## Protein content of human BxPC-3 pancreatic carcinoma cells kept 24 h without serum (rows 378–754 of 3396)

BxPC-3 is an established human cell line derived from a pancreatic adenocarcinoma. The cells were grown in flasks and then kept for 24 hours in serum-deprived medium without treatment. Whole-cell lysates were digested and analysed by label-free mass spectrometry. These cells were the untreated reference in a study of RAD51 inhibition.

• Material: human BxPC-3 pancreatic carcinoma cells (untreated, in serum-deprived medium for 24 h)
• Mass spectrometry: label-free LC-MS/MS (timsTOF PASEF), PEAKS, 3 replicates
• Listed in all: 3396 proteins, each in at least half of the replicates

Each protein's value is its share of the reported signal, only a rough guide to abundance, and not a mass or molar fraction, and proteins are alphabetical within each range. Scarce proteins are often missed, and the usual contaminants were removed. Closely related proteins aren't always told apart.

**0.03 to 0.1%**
ACAA2; ACACA; ACAT2; ACIN1; ACO1; ACOT7; ACSS2; ADSL.
AGPS; AHNAK2; AIMP1; AKR1B1; ALDH18A1; ANP32A; ARCN1; ATIC.
ATL3; ATP5PO; ATP6V1B2; BAG3; BTF3; CACYBP; CALD1; CALU.
CAPRIN1; CBX3; CBX5; CCT7; CDK1; CDK6; CLIC4; CNOT1.
COMT; COX5A; CPNE1; CRABP2; CRIP1; CS; CSNK2A1; CTSC.
CTSD; CUL4A; DARS1; DDX1; DDX17; DDX6; DHRS9; DKC1.
DNAJA1; DNAJB1; DPP3; DYNC1I2; DYNC1LI2; EEF1B2; EIF2S3; EIF3C.
EIF3D; EIF3F; EIF3H; EIF3I; EIF4A3; EIF4H; EIF6; EMD.
EML2; ERP44; ESYT1; ETFA; FERMT3; FH; FHL2; FKBP3.
FUS; GALNT3; GBE1; GET3; GIPC1; GIPC3; GNAI2; GSN.
GTF2I; H2AZ1; HADHA; HDLBP; HINT1; HK1; HMGB3; HMGCS1.
HMOX2; HNRNPA0; HNRNPAB; HNRNPD; HNRNPH3; HNRNPUL1; HNRNPUL2; HPRT1.
HSD17B4; HYOU1; IARS2; IDH3A; ILVBL; IMPDH1; IPO4; ITGA6.
LARS1; LETM1; LIMA1; LMAN1; LMNB2; LMO7; LRRC47; MACROH2A1.
MARCKS; MCFD2; MCM4; MCTS1; MEAK7; METAP1; MKI67; MRTFB.
MTOR; MYO1B; MYO1D; MYO6; NACA; NARS1; NCBP1; NCKAP1.
NDUFAB1; NEDD8; NHERF1; NNT; NOLC1; NOP58; NSFL1C; NSUN2.
NUCB1; NUDC; NUTF2; OCIAD2; OSBP; PAFAH1B3; PAICS; PAIP1.
PDIA6; PEG10; PFAS; PFKM; PGM1; PIP4K2C; PITPNB; PLOD1.
PML; POR; PPA1; PPFIBP1; PPT1; PRDX3; PREP; PRKAR1A.
PSAT1; PSMA1; PSMB1; PSMB2; PSMB7; PSMC1; PSMC3; PSMC4.
PSMC5; PSMD11; PSMD13; PSMD14; PSME1; PTBP3; PTMS; PTPN1.
RAB14; RAB7A; RAD50; RANBP1; RARS1; RBM39; RBMX; RCC1.
RECQL; RNH1; RNPEP; RO60; RPL11; RPL13; RPL19; RPL21.
RPL23A; RPL28; RPL36; RPL37A; RPP30; RPS10; RPS14; RPS16.
RPS18; RPS19; RPS20; RPS21; RPS27; RPS27A; RPS3; RPS7.
RPSA; RUVBL1; RUVBL2; SBDS; SCFD1; SCP2; SEC11A; SEC23A.
SEC31A; SEPTIN2; SEPTIN9; SERPINB6; SF1; SF3A1; SF3B2; SH3BGRL3.
SH3BP1; SLC25A1; SLC25A5; SLC2A1; SLC7A5; SLIRP; SMARCA1; SMC1A.
SMC2; SMC3; SMC4; SQOR; SRRT; SRSF3; SRSF7; ST13.
STIP1; STMN1; STRAP; THRAP3; TNKS1BP1; TOP1; TPM4; TPT1.
TRAP1; TRIM25; TRIM28; TRIP13; TRIP6; TXNDC17; UBAP2L; UBE2I.
UBE2L3; UBR4; UCHL3; UGDH; UNC13D; UPP1; UQCRC1; USP5.
USP7; UTP14A; VAPA; VAPB; VASP; VDAC1; XPOT.

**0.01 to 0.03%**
ACADM; ACAT1; ADH5; AIMP2; AK2; AKR1A1; ANP32B; ANXA3; ARHGEF2; BAIAP2; BSG; CARM1; CAVIN3; CHORDC1.
CKAP5; CLIC1; CMPK1; COLGALT1; COPS4; COPS6; CORO1B; CORO1C; CPT1A; CUL1; CUL4B; CYFIP1; DDX21; DDX39A.
DHCR24; DUT; ECPAS; EFHD2; EIF3L; EIF5B; ESYT2; FAF2; G3BP2; GALE; GFPT1; GOLGB1; H2AC6; HADHB.
HIBADH; HMGA2; HP1BP3; IRF6; KPNA4; LAP3; LASP1; LGMN; LIG1; LRRC59; LTA4H; MAP2K1; MCM5; MRE11.
NAT10; NPEPPS; NSDHL; NSF; NT5C2; NUP155; OXCT1; PCBP1; PCBP2; PCMT1; PDLIM1; PDLIM5; PEA15; PFKFB2.
PGRMC1; PLCB3; PLIN3; PSMD12; PSMD5; PSME3; PTPN11; PXN; RAB3GAP1; RAD23B; RANGAP1; RDH11; RDX; RPL12.
RPL26; RPS6KA1; RTCB; SET; SPTLC1; SRP68; SRPRA; SRSF1; STAG2; STXBP2; TAOK3; TBRG4; TFRC; TNPO3.
TOMM70; TRA2B; TWF1; TXNRD1; UBA6; UGGT1; VDAC2; VIM.